## ARHGAP4 Rho GTPase-activating protein 4 in Homo sapiens (entries 1 to 174 of 349)

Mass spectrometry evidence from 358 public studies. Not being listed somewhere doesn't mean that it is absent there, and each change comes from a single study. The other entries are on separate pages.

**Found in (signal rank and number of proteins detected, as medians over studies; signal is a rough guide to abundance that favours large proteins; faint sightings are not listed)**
- NCI-H929 cells: rank 530 of 8500 (1 study)
- iPSC-derived microglia: rank 670 of 6500 (3 studies, 340 to 770)
- AML blasts: rank 660 of 5800 (2 studies, 460 to 870)
- CD34+ hematopoietic stem/progenitor cells: rank 730 of 7000 (1 study)
- blood neutrophils: rank 530 of 3500 (10 studies, middle half 450 to 760)
- melanoma tumor: rank 480 of 2700 (1 study)
- CD4+ T cells: rank 810 of 7700 (3 studies, 720 to 4100)
- MV4-11 cells: rank 770 of 6700 (5 studies, 440 to 2200)
- JeKo-1 cells: rank 710 of 5500 (1 study)
- memory T cells: rank 730 of 5500 (1 study)
- KMS-34 cells: rank 680 of 4700 (1 study)
- hCMEC/D3 cells: rank 570 of 3200 (1 study)
- conventional CD4+ T cells: rank 560 of 3000 (1 study)
- KBM-7 cells: rank 890 of 7500 (1 study)
- naive T cells: rank 760 of 5400 (1 study)
- CD4+CCR6+ T cells: rank 770 of 5000 (1 study)
- ML-2 cells: rank 840 of 5800 (1 study)
- regulatory T cells: rank 620 of 3100 (1 study)
- OCI-AML2 cells: rank 820 of 5200 (2 studies, 700 to 940)
- spleen: rank 650 of 3200 (1 study)
- pleura: rank 850 of 5500 (1 study)
- neutrophils: rank 620 of 2900 (5 studies, 400 to 1600)
- sputum: rank 600 of 2600 (1 study)
- TEX cells: rank 980 of 6800 (1 study)
- CD3+ T cells: rank 670 of 3100 (1 study)
- MD55A3 cells: rank 1100 of 7700 (1 study)
- T-ALL cells: rank 1100 of 7500 (1 study)
- peripheral blood mononuclear cells: rank 950 of 5900 (5 studies, 720 to 1200)
- peripheral blood leukemia cells: rank 950 of 5600 (3 studies, 940 to 1100)
- blood plasma: rank 370 of 830 (2 studies, 270 to 470)
- H441 cells: rank 1100 of 7700 (2 studies, 910 to 1400)
- peripheral blood leukocytes: rank 840 of 4100 (1 study)
- JJN-3 cells: rank 1200 of 8400 (1 study)
- SIG-M5 cells: rank 1000 of 5800 (1 study)
- EOL-1 cells: rank 1000 of 5900 (1 study)
- COR-L24 cells: rank 1200 of 8500 (1 study)
- intermediate monocytes: rank 860 of 4100 (1 study)
- THP-1 macrophages (Homo sapiens with Vaccinia virus): rank 1100 of 7200 (1 study)
- Ewing sarcoma xenograft tumors (Homo sapiens with Mus musculus): rank 1000 of 5600 (1 study)
- peripheral blood AML blasts: rank 1000 of 5500 (1 study)
- leukemic stem/progenitor cells: rank 1200 of 7800 (1 study)
- T2 cells: rank 970 of 4700 (1 study)
- RPMI-8226 cells: rank 990 of 4900 (3 studies, 580 to 1200)
- low-density neutrophils: rank 820 of 3200 (1 study)
- ME-1 cells: rank 1100 of 5800 (1 study)
- MEG-01 cells: rank 1300 of 7300 (2 studies, 760 to 1800)
- LP-1 cells: rank 1300 of 8100 (1 study)
- RS4;11 cells: rank 1100 of 5800 (1 study)
- U937 cells: rank 1100 of 5800 (5 studies, 730 to 1400)
- HL-60 cells: rank 1100 of 5400 (5 studies, 450 to 2000)
- OCI-AML3 cells: rank 1000 of 4300 (3 studies, 620 to 1900)
- B cells: rank 840 of 2900 (3 studies, 290 to 980)
- RC-K8 cells: rank 1400 of 7800 (1 study)
- monocytes: rank 860 of 2900 (4 studies, 550 to 970)
- blood platelets: rank 970 of 3700 (2 studies, 700 to 1200)
- Kasumi-1 cells: rank 1100 of 4500 (3 studies, 1100 to 1200)
- cultured cancer cells: rank 1500 of 8300 (1 study)
- monocytes (Homo sapiens with Zika virus): rank 880 of 2800 (1 study)
- mobilized peripheral blood CD34+ cells: rank 1500 of 8300 (1 study)
- OPM-2 cells: rank 1500 of 8100 (1 study)
- bone marrow leukemic blasts: rank 780 of 2200 (1 study)
- PLB-985 cells: rank 1300 of 5900 (1 study)
- Mono-Mac-6 cells: rank 1300 of 6000 (1 study)
- chronic lymphocytic leukemia cells: rank 1100 of 3800 (3 studies, 770 to 1600)
- TT cells: rank 1600 of 8100 (1 study)
- HMy2.C1R cells: rank 1500 of 7700 (1 study)
- OCI-AML5 cells: rank 1300 of 5900 (1 study)
- naive B cells: rank 1000 of 3300 (2 studies, 950 to 1100)
- leukocytes: rank 520 of 880 (1 study)
- melanoma: rank 1500 of 7300 (1 study)
- induced regulatory T cells: rank 1100 of 3500 (1 study)
- D283 Med cells: rank 1800 of 9600 (1 study)
- CD34+ bone marrow cells: rank 1200 of 4100 (1 study)
- PL-21 cells: rank 1400 of 5700 (1 study)
- iPSC-derived macrophages: rank 1200 of 4500 (4 studies, 720 to 1900)
- Merkel cell carcinoma xenograft tumor (Homo sapiens with Mus musculus): rank 1900 of 11000 (1 study)
- MOLT-4 cells: rank 1400 of 5600 (2 studies, 1100 to 1700)
- NALM-6 cells: rank 1700 of 8100 (1 study)
- MM.1S cells: rank 1400 of 5600 (8 studies, middle half 1200 to 1700)
- umbilical cord blood: rank 910 of 2200 (1 study)
- LS1034 cells: rank 1700 of 7900 (1 study)
- vertebra: rank 1500 of 5700 (1 study)
- microglia: rank 1700 of 7200 (1 study)
- head and neck squamous cell carcinoma tumor: rank 1900 of 9200 (1 study)
- CD8+ T cells: rank 960 of 2400 (2 studies, 930 to 1000)
- THP-1 cells: rank 1400 of 4600 (18 studies, middle half 990 to 1800)
- macrophages: rank 1200 of 3600 (2 studies, 1100 to 1300)
- activated CD4+ T cells: rank 1200 of 3400 (1 study)
- Burkitt lymphoma tumor: rank 1400 of 4900 (1 study)
- KG-1 cells: rank 1600 of 6000 (1 study)
- THP-1 cells (Homo sapiens with Semliki Forest virus): rank 1400 of 4900 (1 study)
- vertebra bone marrow: rank 1500 of 5400 (1 study)
- THP-1 macrophages: rank 1500 of 4900 (7 studies, 1100 to 2500)
- MM6 cells: rank 1600 of 5900 (1 study)
- monocyte-derived macrophages: rank 1600 of 5700 (7 studies, 1200 to 3600)
- LS180 cells: rank 2200 of 11000 (1 study)
- acute myeloid leukemia cells: rank 1400 of 4300 (1 study)
- U1 cells (Homo sapiens with Human immunodeficiency virus 1): rank 1700 of 6400 (1 study)
- AML cells: rank 1700 of 6000 (3 studies, 1100 to 2100)
- thymus: rank 1200 of 3100 (1 study)
- high-grade glioma: rank 1500 of 4600 (1 study)
- SK-N-BE(2) cells: rank 1900 of 7600 (1 study)
- Ramos cells: rank 1800 of 6700 (2 studies, 830 to 2700)
- SKM-1 cells: rank 1700 of 6000 (1 study)
- MOLM-13 cells: rank 1500 of 4800 (4 studies, 810 to 2900)
- bone marrow plasma cells: rank 1600 of 4900 (2 studies, 1000 to 2100)
- OCI cells: rank 1200 of 2900 (1 study)
- gingival crevicular fluid (Homo sapiens with microbial community): rank 1100 of 2500 (1 study)
- bone marrow: rank 1400 of 3800 (2 studies, 1300 to 1500)
- KG-1a cells: rank 1800 of 6000 (1 study)
- carotid atherosclerotic plaque: rank 1500 of 4400 (1 study)
- THP-1 cells (Homo sapiens with Mycobacterium marinum): rank 1300 of 3100 (1 study)
- CD8+ CAR-T cells: rank 1900 of 6400 (1 study)
- bronchoalveolar lavage fluid: rank 1400 of 3300 (2 studies, 1300 to 1400)
- CD8+ T cell clones: rank 1300 of 2800 (1 study)
- pancreatic cancer cells: rank 1700 of 5100 (2 studies, 620 to 2800)
- brain: rank 1900 of 6300 (1 study)
- pelvis: rank 1800 of 5400 (1 study)
- tonsil: rank 1700 of 5000 (1 study)
- SK-HEP-1 cells: rank 1500 of 3600 (1 study)
- T cells: rank 1600 of 3900 (6 studies, 950 to 1800)
- OCI-Ly1 cells: rank 2200 of 7900 (1 study)
- lymphoma cell lines: rank 2400 of 9100 (1 study)
- platelets: rank 1500 of 3500 (4 studies, 730 to 2200)
- NUGC cells: rank 1200 of 2200 (1 study)
- gastric tumor tissue immune cells: rank 1100 of 1600 (1 study)
- intestine: rank 1300 of 2600 (1 study)
- KM12C cells: rank 2200 of 6800 (1 study)
- skull: rank 1700 of 4200 (2 studies, 1400 to 2000)
- SD-1 cells: rank 2000 of 5700 (1 study)
- SET-2 cells: rank 2100 of 5900 (1 study)
- HEL92.1.7 cells: rank 2000 of 5800 (1 study)
- lung: rank 2500 of 8800 (3 studies, 1700 to 2800)
- SEM cells: rank 2400 of 8100 (1 study)
- skin-derived mast cells: rank 1700 of 4100 (1 study)
- WM239A cells: rank 2300 of 7200 (1 study)
- monocyte-derived dendritic cells: rank 1300 of 2100 (1 study)
- lung tumor: rank 2300 of 6600 (3 studies, 1900 to 4000)
- mature monocyte-derived dendritic cells (Homo sapiens with human herpesvirus 2): rank 1700 of 3800 (1 study)
- ovarian clear cell carcinoma cells: rank 2200 of 6100 (1 study)
- patient-derived tumoroids: rank 2300 of 6600 (1 study)
- MUTZ-3 cells: rank 1800 of 4200 (1 study)
- ALL-SIL cells: rank 1600 of 3300 (1 study)
- CD4+ CAR-T cells: rank 2000 of 5100 (1 study)
- pelvis bone marrow: rank 2200 of 5500 (1 study)
- CCRF-CEM cells: rank 1800 of 3600 (1 study)
- MOLT-16 cells: rank 1700 of 3400 (1 study)
- Ewing sarcoma cells: rank 2500 of 7300 (1 study)
- OVSAHO cells: rank 2100 of 5000 (1 study)
- giant cell tumor of bone cells: rank 2500 of 7000 (1 study)
- SW480 and SW620 cells: rank 1800 of 3700 (1 study)
- nasal mucosa: rank 1900 of 4000 (1 study)
- UT-7 cells: rank 2300 of 5900 (1 study)
- breast tumor: rank 2100 of 4900 (3 studies, 1300 to 2300)
- monocyte-derived mature dendritic cells (Homo sapiens with Human alphaherpesvirus 2): rank 1900 of 3900 (1 study)
- HEL cells: rank 2300 of 5500 (1 study)
- liver metastasis: rank 2600 of 7000 (1 study)
- NUGC-4 cells: rank 1500 of 2300 (1 study)
- HPAF-II cells: rank 1700 of 2700 (3 studies, 1000 to 1800)
- adipose tissue mast cells: rank 1800 of 3000 (1 study)
- KM12 cells: rank 2400 of 5500 (2 studies, 2200 to 2700)
- monocyte-derived mature dendritic cells: rank 2000 of 3900 (1 study)
- HPB-ALL cells: rank 1900 of 3200 (1 study)
- AMO-1 cells: rank 2400 of 5300 (1 study)
- SW480 cells: rank 3000 of 8200 (4 studies, 2700 to 5000)
- skull bone marrow: rank 2200 of 4300 (1 study)
- K562 cells: rank 2800 of 7100 (11 studies, middle half 2500 to 3800)
- colon: rank 2300 of 4600 (4 studies, 1300 to 3400)
- CaOV3 cells: rank 2400 of 5000 (1 study)
- mature monocyte-derived dendritic cells: rank 2100 of 3800 (1 study)
- colon mucosa: rank 2400 of 4900 (1 study)
- Jurkat cells: rank 2800 of 6500 (14 studies, middle half 1800 to 3800)
- endothelial colony forming cells: rank 3200 of 8300 (1 study)
- P12-ICHIKAWA cells: rank 2000 of 3300 (1 study)